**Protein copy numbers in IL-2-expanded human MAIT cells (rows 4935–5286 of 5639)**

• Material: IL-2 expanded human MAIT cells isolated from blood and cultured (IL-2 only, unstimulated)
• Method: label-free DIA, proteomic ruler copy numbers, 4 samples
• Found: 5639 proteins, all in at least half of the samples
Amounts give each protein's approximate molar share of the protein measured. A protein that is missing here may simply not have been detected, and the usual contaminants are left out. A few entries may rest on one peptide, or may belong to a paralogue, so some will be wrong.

| Gene name | Protein | Share (ppm) |
| --- | --- | --- |
| SARAF | Store-operated calcium entry-associated regulatory factor | 1 |
| STRADA | STE20-related kinase adapter protein alpha | 1 |
| ACBD6 | Acyl-CoA-binding domain-containing protein 6 | 1 |
| LLGL1 | Lethal(2) giant larvae protein homolog 1 | 1 |
| NFATC1 | Nuclear factor of activated T-cells, cytoplasmic 1 | 1 |
| VCPKMT | Protein N-lysine methyltransferase METTL21D | 1 |
| SORL1 | Sortilin-related receptor | 1 |
| SHKBP1 | SH3KBP1-binding protein 1 | 1 |
| IFNG | Interferon gamma | 1 |
| UBE2G2 | Ubiquitin-conjugating enzyme E2 G2 | 1 |
| ZC3H13 | Zinc finger CCCH domain-containing protein 13 | 1 |
| N4BP1 | NEDD4-binding protein 1 | 1 |
| MDC1 | Mediator of DNA damage checkpoint protein 1 | 1 |
| SYAP1 | Synapse-associated protein 1 | 1 |
| ARHGAP35 | Rho GTPase-activating protein 35 | 1 |
| ZNF574 | Zinc finger protein 574 | 1 |
| SUPT3H | Transcription initiation protein SPT3 homolog | 1 |
| SRR | Serine racemase | 1 |
| CDK17 | Cyclin-dependent kinase 17 | 1 |
| CACUL1 | CDK2-associated and cullin domain-containing protein 1 | 1 |
| TRIM32 | E3 ubiquitin-protein ligase TRIM32 | 1 |
| SETDB1 | Histone-lysine N-methyltransferase SETDB1 | 1 |
| EHMT1 | Histone-lysine N-methyltransferase EHMT1 | 1 |
| RIN3 | Ras and Rab interactor 3 | 1 |
| PHRF1 | PHD and RING finger domain-containing protein 1 | 1 |
| KDM4B | Lysine-specific demethylase 4B | 1 |
| ATF3 | Cyclic AMP-dependent transcription factor ATF-3 | 1 |
| CCNT1 | Cyclin-T1 | 1 |
| GOLIM4 | Golgi integral membrane protein 4 | 1 |
| CRK | Adapter molecule crk | 1 |
| EHMT2 | Histone-lysine N-methyltransferase EHMT2 | 0.99 |
| ERCC5 | DNA excision repair protein ERCC-5 | 0.99 |
| ASB2 | Ankyrin repeat and SOCS box protein 2 | 0.99 |
| PLOD3 | Multifunctional procollagen lysine hydroxylase and glycosyltransferase LH3 | 0.99 |
| RIOK2 | Serine/threonine-protein kinase RIO2 | 0.99 |
| PRC1 | Protein regulator of cytokinesis 1 | 0.99 |
| SEPHS2 | Selenide, water dikinase 2 | 0.99 |
| URI1 | Unconventional prefoldin RPB5 interactor 1 | 0.99 |
| ALDH4A1 | Delta-1-pyrroline-5-carboxylate dehydrogenase, mitochondrial | 0.99 |
| HSH2D | Hematopoietic SH2 domain-containing protein | 0.99 |
| ZNFX1 | NFX1-type zinc finger-containing protein 1 | 0.99 |
| WIZ | Protein Wiz | 0.99 |
| MIF4GD | MIF4G domain-containing protein | 0.98 |
| RNF25 | E3 ubiquitin-protein ligase RNF25 | 0.98 |
| MAP3K4 | Mitogen-activated protein kinase kinase kinase 4 | 0.98 |
| AMPD3 | AMP deaminase 3 | 0.98 |
| SNRK | SNF-related serine/threonine-protein kinase | 0.98 |
| PKN2 | Serine/threonine-protein kinase N2 | 0.98 |
| LONP2 | Lon protease homolog 2, peroxisomal | 0.97 |
| MTFR1L | Mitochondrial fission regulator 1-like | 0.97 |
| RHBDD1 | Rhomboid-related protein 4 | 0.97 |
| P4HA2 | Prolyl 4-hydroxylase subunit alpha-2 | 0.97 |
| SLC43A3 | Equilibrative nucleobase transporter 1 | 0.97 |
| BRD9 | Bromodomain-containing protein 9 | 0.97 |
| GSDMA | Gasdermin-A | 0.97 |
| CEP78 | Centrosomal protein of 78 kDa | 0.97 |
| ORC1 | Origin recognition complex subunit 1 | 0.96 |
| ZNF143 | Zinc finger protein 143 | 0.96 |
| MFSD6 | Major facilitator superfamily domain-containing protein 6 | 0.96 |
| AVL9 | Late secretory pathway protein AVL9 homolog | 0.95 |
| SLU7 | Pre-mRNA-splicing factor SLU7 | 0.95 |
| PPTC7 | Protein phosphatase PTC7 homolog | 0.95 |
| ITPRIPL1 | Inositol 1,4,5-trisphosphate receptor-interacting protein-like 1 | 0.95 |
| TARBP2 | RISC-loading complex subunit TARBP2 | 0.94 |
| FAM169A | Soluble lamin-associated protein of 75 kDa | 0.94 |
| SLC7A6 | Y+L amino acid transporter 2 | 0.94 |
| SCAF1 | Splicing factor, arginine/serine-rich 19 | 0.94 |
| CIAO2B | Cytosolic iron-sulfur assembly component 2B | 0.94 |
| SFSWAP | Splicing factor, suppressor of white-apricot homolog | 0.94 |
| SPRYD7 | SPRY domain-containing protein 7 | 0.94 |
| TSR3 | 18S rRNA aminocarboxypropyltransferase | 0.94 |
| SRCAP | Helicase SRCAP | 0.94 |
| TECPR1 | Tectonin beta-propeller repeat-containing protein 1 | 0.93 |
| ESF1 | ESF1 homolog | 0.93 |
| LRSAM1 | E3 ubiquitin-protein ligase LRSAM1 | 0.93 |
| MLLT3 | Protein AF-9 | 0.93 |
| VSIR | V-type immunoglobulin domain-containing suppressor of T-cell activation | 0.93 |
| ATG9A | Autophagy-related protein 9A | 0.93 |
| ACAD10 | Acyl-CoA dehydrogenase family member 10 | 0.92 |
| PKMYT1 | Membrane-associated tyrosine- and threonine-specific cdc2-inhibitory kinase | 0.92 |
| LRRFIP2 | Leucine-rich repeat flightless-interacting protein 2 | 0.92 |
| RNF170 | E3 ubiquitin-protein ligase RNF170 | 0.92 |
| ZDHHC13 | Palmitoyltransferase ZDHHC13 | 0.92 |
| CEP250 | Centrosome-associated protein CEP250 | 0.92 |
| RNF220 | E3 ubiquitin-protein ligase RNF220 | 0.91 |
| GNA15 | Guanine nucleotide-binding protein subunit alpha-15 | 0.91 |
| GPALPP1 | GPALPP motifs-containing protein 1 | 0.91 |
| GOLGB1 | Golgin subfamily B member 1 | 0.91 |
| ARID1B | AT-rich interactive domain-containing protein 1B | 0.91 |
| P3H1 | Prolyl 3-hydroxylase 1 | 0.91 |
| NSD2 | Histone-lysine N-methyltransferase NSD2 | 0.91 |
| FAM120B | Constitutive coactivator of peroxisome proliferator-activated receptor gamma | 0.91 |
| PHKG2 | Phosphorylase b kinase gamma catalytic chain, liver/testis isoform | 0.91 |
| MIOS | GATOR2 complex protein MIOS | 0.9 |
| SLC25A42 | Mitochondrial coenzyme A transporter SLC25A42 | 0.9 |
| HSD17B7 | 3-keto-steroid reductase/17-beta-hydroxysteroid dehydrogenase 7 | 0.89 |
| MVB12B | Multivesicular body subunit 12B | 0.89 |
| WDR83 | WD repeat domain-containing protein 83 | 0.89 |
| FOXK2 | Forkhead box protein K2 | 0.89 |
| BLM | RecQ-like DNA helicase BLM | 0.89 |
| CEP85 | Centrosomal protein of 85 kDa | 0.89 |
| IRF2BPL | Probable E3 ubiquitin-protein ligase IRF2BPL | 0.89 |
| NCAPH2 | Condensin-2 complex subunit H2 | 0.89 |
| DPH5 | Diphthine methyl ester synthase | 0.88 |
| RIOK3 | Serine/threonine-protein kinase RIO3 | 0.88 |
| TFEB | Transcription factor EB | 0.88 |
| PHKB | Phosphorylase b kinase regulatory subunit beta | 0.87 |
| PIGA | Phosphatidylinositol N-acetylglucosaminyltransferase subunit A | 0.87 |
| RPUSD2 | Pseudouridylate synthase RPUSD2 | 0.87 |
| DUSP4 | Dual specificity protein phosphatase 4 | 0.87 |
| TNFRSF25 | Tumor necrosis factor receptor superfamily member 25 | 0.86 |
| ZFP36L2 | mRNA decay activator protein ZFP36L2 | 0.86 |
| PPFIA1 | Liprin-alpha-1 | 0.86 |
| SLC35A2 | UDP-galactose translocator | 0.86 |
| NFKBIE | NF-kappa-B inhibitor epsilon | 0.85 |
| SMPD1 | Sphingomyelin phosphodiesterase | 0.85 |
| DUSP5 | Dual specificity protein phosphatase 5 | 0.85 |
| DROSHA | Ribonuclease 3 | 0.84 |
| RNASEH1 | Ribonuclease H1 | 0.84 |
| TTC5 | Tetratricopeptide repeat protein 5 | 0.84 |
| PRXL2A | Peroxiredoxin-like 2A | 0.84 |
| EIF4G3 | Eukaryotic translation initiation factor 4 gamma 3 | 0.84 |
| SRBD1 | S1 RNA-binding domain-containing protein 1 | 0.83 |
| ADCY7 | Adenylate cyclase type 7 | 0.83 |
| IL2RB | Interleukin-2 receptor subunit beta | 0.83 |
| GOLGA8R | Golgin subfamily A member 8R | 0.83 |
| PCM1 | Pericentriolar material 1 protein | 0.82 |
| GFI1 | Zinc finger protein Gfi-1 | 0.82 |
| ABCB8 | Mitochondrial potassium channel ATP-binding subunit | 0.82 |
| ZMYM3 | Zinc finger MYM-type protein 3 | 0.82 |
| ZBTB1 | Zinc finger and BTB domain-containing protein 1 | 0.81 |
| XPA | DNA repair protein complementing XP-A cells | 0.81 |
| COQ8B | Atypical kinase COQ8B, mitochondrial | 0.8 |
| PYGO2 | Pygopus homolog 2 | 0.8 |
| FYCO1 | FYVE and coiled-coil domain-containing protein 1 | 0.8 |
| KATNB1 | Katanin p80 WD40 repeat-containing subunit B1 | 0.8 |
| ZBTB11 | Zinc finger and BTB domain-containing protein 11 | 0.8 |
| WRAP73 | WD repeat-containing protein WRAP73 | 0.8 |
| KIF21B | Kinesin-like protein KIF21B | 0.8 |
| POLE2 | DNA polymerase epsilon subunit 2 | 0.8 |
| TESC | Calcineurin B homologous protein 3 | 0.8 |
| ANGEL2 | Protein angel homolog 2 | 0.79 |
| MTMR12 | Myotubularin-related protein 12 | 0.79 |
| INO80B | INO80 complex subunit B | 0.79 |
| INO80 | Chromatin-remodeling ATPase INO80 | 0.79 |
| NR4A3 | Nuclear receptor subfamily 4 group A member 3 | 0.78 |
| TRIM4 | E3 ubiquitin-protein ligase TRIM4 | 0.78 |
| LIF | Leukemia inhibitory factor | 0.78 |
| SPG21 | Maspardin | 0.78 |
| CACTIN | Splicing factor Cactin | 0.78 |
| ZNG1F/ZNG1C/ZNG1E/… | Zinc-regulated GTPase metalloprotein activator 1F | 0.77 |
| DCAF5 | DDB1- and CUL4-associated factor 5 | 0.77 |
| TCAF1 | TRPM8 channel-associated factor 1 | 0.77 |
| HECA | Headcase protein homolog | 0.77 |
| ZNHIT2 | Zinc finger HIT domain-containing protein 2 | 0.76 |
| MAP7D3 | MAP7 domain-containing protein 3 | 0.76 |
| HAUS8 | HAUS augmin-like complex subunit 8 | 0.76 |
| EYA3 | Protein phosphatase EYA3 | 0.76 |
| FBXO30 | F-box only protein 30 | 0.76 |
| PLD3 | 5'-3' exonuclease PLD3 | 0.75 |
| POLR2J/POLR2J2/POLR2J3 | DNA-directed RNA polymerase II subunit RPB11-a | 0.75 |
| KIF3B | Kinesin-like protein KIF3B | 0.75 |
| HPSE | Heparanase | 0.75 |
| EPN1 | Epsin-1 | 0.75 |
| USP12 | Ubiquitin carboxyl-terminal hydrolase 12 | 0.75 |
| CCR1 | C-C chemokine receptor type 1 | 0.75 |
| PHF3 | PHD finger protein 3 | 0.74 |
| POMK | Protein O-mannose kinase | 0.74 |
| DNMBP | Dynamin-binding protein | 0.74 |
| TONSL | Tonsoku-like protein | 0.74 |
| FBLN1 | Fibulin-1 | 0.74 |
| ZKSCAN1 | Zinc finger protein with KRAB and SCAN domains 1 | 0.74 |
| FBXL20 | F-box/LRR-repeat protein 20 | 0.74 |
| CRTC2 | CREB-regulated transcription coactivator 2 | 0.73 |
| SETD1A | Histone-lysine N-methyltransferase SETD1A | 0.73 |
| HASPIN | Serine/threonine-protein kinase haspin | 0.73 |
| ATP8A1 | Phospholipid-transporting ATPase IA | 0.73 |
| ZNF512B | Zinc finger protein 512B | 0.73 |
| CBX7 | Chromobox protein homolog 7 | 0.73 |
| MCRS1 | Microspherule protein 1 | 0.72 |
| CIT | Citron Rho-interacting kinase | 0.72 |
| MFN1 | Mitofusin-1 | 0.72 |
| ESS2 | Splicing factor ESS-2 homolog | 0.72 |
| ZNF687 | Zinc finger protein 687 | 0.72 |
| ARRDC1 | Arrestin domain-containing protein 1 | 0.72 |
| ECE1 | Endothelin-converting enzyme 1 | 0.71 |
| TEFM | Transcription elongation factor, mitochondrial | 0.71 |
| FBXL12 | F-box/LRR-repeat protein 12 | 0.71 |
| PREPL | Prolyl endopeptidase-like | 0.71 |
| DICER1 | Endoribonuclease Dicer | 0.71 |
| NUDT15 | Nucleotide triphosphate diphosphatase NUDT15 | 0.71 |
| TMC8 | Transmembrane channel-like protein 8 | 0.71 |
| TIMM17A | Mitochondrial import inner membrane translocase subunit Tim17-A | 0.7 |
| CCNB1 | G2/mitotic-specific cyclin-B1 | 0.7 |
| DYM | Dymeclin | 0.7 |
| NF2 | Merlin | 0.7 |
| HMGXB4 | HMG domain-containing protein 4 | 0.7 |
| TIMELESS | Protein timeless homolog | 0.7 |
| CENPO | Centromere protein O | 0.69 |
| FNDC3A | Fibronectin type-III domain-containing protein 3A | 0.69 |
| CNTRL | Centriolin | 0.69 |
| ZNF668 | Zinc finger protein 668 | 0.69 |
| RLIG1 | RNA ligase 1 | 0.69 |
| JADE2 | E3 ubiquitin-protein ligase Jade-2 | 0.69 |
| TIMM9 | Mitochondrial import inner membrane translocase subunit Tim9 | 0.69 |
| CXCR3 | C-X-C chemokine receptor type 3 | 0.69 |
| IFIH1 | Interferon-induced helicase C domain-containing protein 1 | 0.69 |
| RNF149 | E3 ubiquitin-protein ligase RNF149 | 0.69 |
| TSEN54 | tRNA-splicing endonuclease subunit Sen54 | 0.69 |
| KAT2B | Histone acetyltransferase KAT2B | 0.68 |
| PLXNC1 | Plexin-C1 | 0.68 |
| ZNF292 | Zinc finger protein 292 | 0.68 |
| TLK2 | Serine/threonine-protein kinase tousled-like 2 | 0.68 |
| FASTKD1 | FAST kinase domain-containing protein 1, mitochondrial | 0.68 |
| SLC25A33 | Solute carrier family 25 member 33 | 0.68 |
| EEF1AKMT4 | EEF1A lysine methyltransferase 4 | 0.68 |
| SUPT20H | Transcription factor SPT20 homolog | 0.68 |
| DCUN1D3 | DCN1-like protein 3 | 0.67 |
| NCR3 | Natural cytotoxicity triggering receptor 3 | 0.67 |
| TBC1D22A | TBC1 domain family member 22A | 0.67 |
| RRP36 | Ribosomal RNA processing protein 36 homolog | 0.67 |
| TRIM27 | Zinc finger protein RFP | 0.67 |
| OTUD7B | OTU domain-containing protein 7B | 0.67 |
| DLGAP4 | Disks large-associated protein 4 | 0.67 |
| RFFL | E3 ubiquitin-protein ligase rififylin | 0.67 |
| DPH1 | 2-(3-amino-3-carboxypropyl)histidine synthase subunit 1 | 0.67 |
| RAD51C | DNA repair protein RAD51 homolog 3 | 0.67 |
| KDM2B | Lysine-specific demethylase 2B | 0.66 |
| ELF2 | ETS-related transcription factor Elf-2 | 0.66 |
| GUF1 | Translation factor GUF1, mitochondrial | 0.66 |
| NSMAF | Protein FAN | 0.66 |
| MAN2B2 | Epididymis-specific alpha-mannosidase | 0.66 |
| TRMT61B | tRNA (adenine(58)-N(1))-methyltransferase, mitochondrial | 0.66 |
| POLR3B | DNA-directed RNA polymerase III subunit RPC2 | 0.66 |
| TRAF6 | TNF receptor-associated factor 6 | 0.66 |
| TNIK | TRAF2 and NCK-interacting protein kinase | 0.66 |
| EPG5 | Ectopic P granules protein 5 homolog | 0.66 |
| ING1 | Inhibitor of growth protein 1 | 0.65 |
| CALCOCO2 | Calcium-binding and coiled-coil domain-containing protein 2 | 0.65 |
| DIP2B | Disco-interacting protein 2 homolog B | 0.65 |
| ETNK1 | Ethanolamine kinase 1 | 0.64 |
| IP6K1 | Inositol hexakisphosphate kinase 1 | 0.64 |
| A1BG | Alpha-1B-glycoprotein | 0.64 |
| DHX33 | ATP-dependent RNA helicase DHX33 | 0.64 |
| SIK3 | Serine/threonine-protein kinase SIK3 | 0.64 |
| ODF2 | Outer dense fiber protein 2 | 0.64 |
| ASB9 | Ankyrin repeat and SOCS box protein 9 | 0.64 |
| PDE4A | 3',5'-cyclic-AMP phosphodiesterase 4A | 0.64 |
| ATF7 | Cyclic AMP-dependent transcription factor ATF-7 | 0.63 |
| PTPN4 | Tyrosine-protein phosphatase non-receptor type 4 | 0.63 |
| CLEC16A | Protein CLEC16A | 0.63 |
| TRIP11 | Thyroid receptor-interacting protein 11 | 0.63 |
| MFSD1 | Lysosomal dipeptide transporter MFSD1 | 0.63 |
| ABHD5 | 1-acylglycerol-3-phosphate O-acyltransferase ABHD5 | 0.63 |
| MSL1 | Male-specific lethal 1 homolog | 0.63 |
| LPIN1 | Phosphatidate phosphatase LPIN1 | 0.63 |
| PHKA2 | Phosphorylase b kinase regulatory subunit alpha, liver isoform | 0.63 |
| SLC6A6 | Sodium- and chloride-dependent taurine transporter | 0.62 |
| RGPD8/RGPD5 | RANBP2-like and GRIP domain-containing protein 8 | 0.62 |
| ANKMY2 | Ankyrin repeat and MYND domain-containing protein 2 | 0.62 |
| SENP7 | Sentrin-specific protease 7 | 0.62 |
| PRMT9 | Protein arginine N-methyltransferase 9 | 0.61 |
| CANT1 | Soluble calcium-activated nucleotidase 1 | 0.61 |
| PARP12 | Protein mono-ADP-ribosyltransferase PARP12 | 0.61 |
| POGK | Pogo transposable element with KRAB domain | 0.61 |
| ZDHHC6 | Palmitoyltransferase ZDHHC6 | 0.61 |
| GTPBP10 | GTP-binding protein 10 | 0.61 |
| POFUT2 | GDP-fucose protein O-fucosyltransferase 2 | 0.61 |
| EP300 | Histone acetyltransferase p300 | 0.61 |
| NCOA7 | Nuclear receptor coactivator 7 | 0.61 |
| ARNT | Aryl hydrocarbon receptor nuclear translocator | 0.61 |
| PARG | Poly(ADP-ribose) glycohydrolase | 0.61 |
| FOXO1 | Forkhead box protein O1 | 0.6 |
| CEP43 | Centrosomal protein 43 | 0.6 |
| FRMD8 | FERM domain-containing protein 8 | 0.6 |
| ZNF414 | Zinc finger protein 414 | 0.6 |
| GCC2 | GRIP and coiled-coil domain-containing protein 2 | 0.6 |
| ANO10 | Anoctamin-10 | 0.6 |
| BRPF1 | Peregrin | 0.6 |
| GXYLT1 | Glucoside xylosyltransferase 1 | 0.6 |
| PHC2 | Polyhomeotic-like protein 2 | 0.59 |
| PTEN | Phosphatidylinositol 3,4,5-trisphosphate 3-phosphatase and dual-specificity protein phosphatase PTEN | 0.59 |
| ITGA2 | Integrin alpha-2 | 0.59 |
| FAM111A | Serine protease FAM111A | 0.59 |
| TLE1 | Transducin-like enhancer protein 1 | 0.58 |
| STK38L | Serine/threonine-protein kinase 38-like | 0.58 |
| MBD4 | Methyl-CpG-binding domain protein 4 | 0.58 |
| FOSL2 | Fos-related antigen 2 | 0.58 |
| SLC38A5 | Sodium-coupled neutral amino acid transporter 5 | 0.58 |
| HIRA | Protein HIRA | 0.58 |
| SLC25A53 | Solute carrier family 25 member 53 | 0.58 |
| DIS3L | DIS3-like exonuclease 1 | 0.57 |
| TAF3 | Transcription initiation factor TFIID subunit 3 | 0.57 |
| MSL2 | E3 ubiquitin-protein ligase MSL2 | 0.56 |
| DLG3 | Disks large homolog 3 | 0.56 |
| DHX40 | Probable ATP-dependent RNA helicase DHX40 | 0.56 |
| PAPOLG | Poly(A) polymerase gamma | 0.56 |
| RINL | Ras and Rab interactor-like protein | 0.56 |
| SPEN | Msx2-interacting protein | 0.56 |
| ANK2 | Ankyrin-2 | 0.56 |
| KIF20A | Kinesin-like protein KIF20A | 0.56 |
| PHF21A | PHD finger protein 21A | 0.56 |
| DENND4A | C-myc promoter-binding protein | 0.56 |
| LIN54 | Protein lin-54 homolog | 0.56 |
| POLR3A | DNA-directed RNA polymerase III subunit RPC1 | 0.55 |
| ARHGAP10 | Rho GTPase-activating protein 10 | 0.55 |
| PCF11 | Pre-mRNA cleavage complex 2 protein Pcf11 | 0.55 |
| IRF8 | Interferon regulatory factor 8 | 0.55 |
| BOD1L1 | Biorientation of chromosomes in cell division protein 1-like 1 | 0.55 |
| CRBN | Protein cereblon | 0.54 |
| MORC2 | ATPase MORC2 | 0.54 |
| EI24 | Etoposide-induced protein 2.4 homolog | 0.54 |
| RINT1 | RAD50-interacting protein 1 | 0.54 |
| MAP4K5 | Mitogen-activated protein kinase kinase kinase kinase 5 | 0.54 |
| INF2 | Inverted formin-2 | 0.54 |
| DIS3L2 | DIS3-like exonuclease 2 | 0.54 |
| L3MBTL3 | Lethal(3)malignant brain tumor-like protein 3 | 0.54 |
| PANK3 | Pantothenate kinase 3 | 0.54 |
| PLCB3 | 1-phosphatidylinositol 4,5-bisphosphate phosphodiesterase beta-3 | 0.54 |
| SIPA1L1 | Signal-induced proliferation-associated 1-like protein 1 | 0.54 |
| ADAM17 | Disintegrin and metalloproteinase domain-containing protein 17 | 0.53 |
| KATNA1 | Katanin p60 ATPase-containing subunit A1 | 0.53 |
| UNC80 | Protein unc-80 homolog | 0.53 |
| ZNF280C | Zinc finger protein 280C | 0.53 |
| TRIM24 | Transcription intermediary factor 1-alpha | 0.53 |
| EPM2AIP1 | EPM2A-interacting protein 1 | 0.52 |
| PCGF5 | Polycomb group RING finger protein 5 | 0.52 |
| PRDM1 | PR domain zinc finger protein 1 | 0.52 |
| BAZ2A | Bromodomain adjacent to zinc finger domain protein 2A | 0.52 |
| LIX1L | LIX1-like protein | 0.51 |
| SELENOO | Protein adenylyltransferase SelO, mitochondrial | 0.51 |
| BAP1 | Ubiquitin carboxyl-terminal hydrolase BAP1 | 0.51 |
| RFK | Riboflavin kinase | 0.51 |
| SLC30A5 | Proton-coupled zinc antiporter SLC30A5 | 0.51 |
| PDCD7 | Programmed cell death protein 7 | 0.51 |
| TEP1 | Telomerase protein component 1 | 0.5 |
| C2CD2L | Phospholipid transfer protein C2CD2L | 0.5 |
| CHST12 | Carbohydrate sulfotransferase 12 | 0.5 |
| SMG1 | Serine/threonine-protein kinase SMG1 | 0.5 |
| SORBS3 | Vinexin | 0.5 |
| VPS8 | Vacuolar protein sorting-associated protein 8 homolog | 0.5 |
| KLC4 | Kinesin light chain 4 | 0.5 |
| THBS1 | Thrombospondin-1 | 0.5 |
| HEATR6 | HEAT repeat-containing protein 6 | 0.5 |
| KMT2A | Histone-lysine N-methyltransferase 2A | 0.49 |
| MARF1 | Meiosis regulator and mRNA stability factor 1 | 0.49 |
| MAP3K5 | Mitogen-activated protein kinase kinase kinase 5 | 0.49 |
| ERCC6L | DNA excision repair protein ERCC-6-like | 0.49 |
| CDC20 | Cell division cycle protein 20 homolog | 0.49 |
| WDR47 | WD repeat-containing protein 47 | 0.49 |
| HAUS2 | HAUS augmin-like complex subunit 2 | 0.49 |
| MMS22L | Protein MMS22-like | 0.49 |